Nitrososphaera viennensis proteome at 0.1 versus 0.25 mM inorganic carbon, pyruvate background

Nitrososphaera viennensis is a soil archaeon that oxidizes ammonia for energy and fixes inorganic carbon through the 3-hydroxypropionate/4-hydroxybutyrate cycle. Closed-batch cultures given 0.1 mM inorganic carbon, below a modelled threshold, were compared with cultures given 0.25 mM. Both received pyruvate as a hydrogen peroxide scavenger, which also releases small amounts of CO2 as it reacts.

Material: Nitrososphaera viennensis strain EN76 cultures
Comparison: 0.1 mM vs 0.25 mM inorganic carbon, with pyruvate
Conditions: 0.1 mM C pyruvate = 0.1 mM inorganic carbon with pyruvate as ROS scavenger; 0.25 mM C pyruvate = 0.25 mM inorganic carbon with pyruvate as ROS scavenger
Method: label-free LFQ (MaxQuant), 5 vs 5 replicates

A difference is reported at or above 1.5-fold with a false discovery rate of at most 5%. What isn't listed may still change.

Of 1082 proteins tested, 26 were higher and 68 lower in “0.1 mM C pyruvate” than in “0.25 mM C pyruvate”.

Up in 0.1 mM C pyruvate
Gene	Name	Factor
NVIE_014210	Carboxypeptidase regulatory-like domain-containing protein	9.5×
NVIE_013000	SnoaL-like domain-containing protein	4.7×
NVIE_010650	Uncharacterized protein	4.6×
NVIE_029950	Uncharacterized protein	4.2×
NVIE_011900	Putative pantothenate synthetase	3.7×
NVIE_026500	C2H2-type domain-containing protein	3.5×
glnA	Glutamate-ammonia ligase / Glutamine synthetase	2.9×
NVIE_020330	Acetoacetyl-CoA thiolase	2.7×
NVIE_021310	Putative membrane associated signal transduction histidine kinase, with phosphoacceptor and ATP binding domain	2.3×
panB	3-methyl-2-oxobutanoate hydroxymethyltransferase	2.2×
NVIE_028640	Methylmalonyl-CoA mutase, small subunit, C-terminus	2.2×
dps5	Putative ferritin, Dps family protein	2.2×
NVIE_020320	Putative nucleic-acid-binding protein	2.1×
NVIE_012010	Uncharacterized protein	1.9×
sdhB	FeS-center protein of succinate dehydrogenase/fumarate reductase	1.8×
sucD	Succinate--CoA ligase	1.8×
sucC	Succinyl-CoA ligase (ADP-forming) beta subunit	1.8×
adh4	Putative NAD-dependent alcohol dehydrogenase	1.8×
sdhA	Succinate dehydrogenase flavoprotein subunit/fumarate reductase	1.8×
NVIE_007970	Putative FAD/NAD(P)-binding oxidoreductase	1.7×
NVIE_004790	Uncharacterized protein	1.7×
NVIE_021230	Putative O-methyltransferase	1.7×
NVIE_028870	3-demethylubiquinone-9 3-methyltransferase	1.6×
NVIE_025930	Putative 4a-hydroxytetrahydrobiopterin dehydratase	1.6×
NVIE_000990	Uncharacterized protein	1.6×
NVIE_002250	Blue (type 1) copper domain-containing protein	1.6×

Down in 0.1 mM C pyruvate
Gene name	Protein name	Factor
NVIE_017960	Carbonate dehydratase	22×
ths4	Archaeal thermosome	18×
NVIE_008280	Putative SNF7 protein	12×
cdvC	AAA-type ATPase domain-containing putative archaeal cell division protein Vps4 (CdvC)	6.1×
NVIE_022610	DEAD-box ATP-dependent RNA helicase	5.5×
NVIE_027600	Putative polyketide cyclase/dehydrase	4.9×
NVIE_023140	Phasin domain-containing protein	4.6×
NVIE_029640	Voltage-gated potassium channel beta subunit family protein	4.3×
hcs	Putative hydroxymethylglutaryl-CoA synthase	4.2×
leuA	2-isopropylmalate synthase	3.1×
NVIE_014280	Transcriptional regulator, ArsR family	3×
sufB	FeS cluster assembly protein SufB	2.9×
thrC2	Threonine synthase	2.8×
hsp20-1	Putative heat-shock protein Hsp20	2.5×
phaC	Poly(R)-hydroxyalkanoic acid synthase	2.4×
hemA	Glutamyl-tRNA reductase	2.3×
NVIE_024760	Uncharacterized protein	2.3×
sufA	Fe-S cluster assembly protein sufA	2.3×
NVIE_029650	Putative transcriptional regulator, AsnC family	2.2×
NVIE_022830	Putative beta-lactamase domain protein	2.2×
cimA	(R)-citramalate synthase	2.1×
NVIE_000690	Putative methylated-DNA--protein-cysteine methyltransferase	2.1×
NVIE_018610	DUF541 domain-containing protein	2×
NVIE_007860	Uncharacterized protein	2×
NVIE_005430	Archaeal coiled-coil protein	1.9×
sufC	Putative FeS assembly ATPase SufC	1.9×
cdc48-5	AAA family ATPase, CDC48 subfamily	1.9×
NVIE_007040	Methyltransferase type 12	1.9×
cbiHC	Precorrin-3B methylase	1.9×
thiC	Phosphomethylpyrimidine synthase	1.9×
cysM2	Cysteine synthase	1.9×
NVIE_011170	Uncharacterized protein	1.8×
NVIE_024070	Putative FMN-dependent luciferase-like monooxygenase family protein	1.8×
NVIE_008000	DUF1326 domain-containing protein	1.7×
NVIE_017900	Putative pterin-4-alpha-carbinolamine dehydratase	1.7×
etfA	Putative electron transfer flavoprotein, subunit alpha	1.7×
NVIE_022430	Polymer-forming cytoskeletal protein	1.7×
NVIE_028610	Methylmalonyl-CoA epimerase	1.7×
nnrE	NAD(P)H-hydrate epimerase	1.7×
NVIE_027440	Activator of Hsp90 ATPase 1 family protein	1.7×
NVIE_0472	Putative phosphate transport regulator	1.6×
uvrB	UvrABC system protein B	1.6×
NVIE_011070	Putative guanosine polyphosphate pyrophosphohydrolase/synthetase	1.6×
sufD	Putative FeS cluster assembly protein sufD	1.6×
cofH2	FO synthase subunit 2	1.6×
NVIE_012940	Superfamily II helicase	1.6×
NVIE_014800	Putative GAF sensor protein	1.6×
sufS	Cysteine desulfurase/selenocysteine lyase	1.6×
NVIE_029940	Uncharacterized protein	1.6×
ureG	Urease accessory protein UreG	1.5×
nusA	Probable transcription termination protein NusA	1.5×
NVIE_005630	Uncharacterized protein	1.5×
NVIE_006580	Putative metal-dependent RNase with beta-lactamase domain	1.5×
rlmE	Ribosomal RNA large subunit methyltransferase E	1.5×

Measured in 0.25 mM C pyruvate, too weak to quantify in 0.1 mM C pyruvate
Gene	Description	Replicates detected
NVIE_019250	Multicopper oxidase type 3	5/5
aniA	Multicopper oxidase type 3	5/5
NVIE_001320	Phasin domain-containing protein	5/5
psmB3	Proteasome subunit beta	5/5
NVIE_012860	Uncharacterized protein	5/5
NVIE_023990	Uncharacterized protein	4/5
nrdZ	Vitamin B12-dependent ribonucleotide reductase	5/5
NVIE_003580	Uncharacterized protein	5/5
NVIE_000380	Uncharacterized protein	4/5
NVIE_010560	ArnR1-like winged helix-turn-helix domain-containing protein	5/5
NVIE_017740	Antibiotic biosynthesis monooxygenase	4/5
cofH3	Cyclic dehypoxanthine futalosine synthase	4/5
NVIE_013020	2-(3-amino-3-carboxypropyl)histidine synthase	5/5
NVIE_001740	ArnR1-like winged helix-turn-helix domain-containing protein	4/5

Succinyl-CoA ligase subunits, succinate dehydrogenase subunits, acetoacetyl-CoA thiolase and glutamine synthetase rise at the lower carbon level. A carbonate dehydratase (carbonic anhydrase) falls about 22-fold. The thermosome subunit Ths4, the cell-division ATPase CdvC and an SNF7-family protein also drop sharply.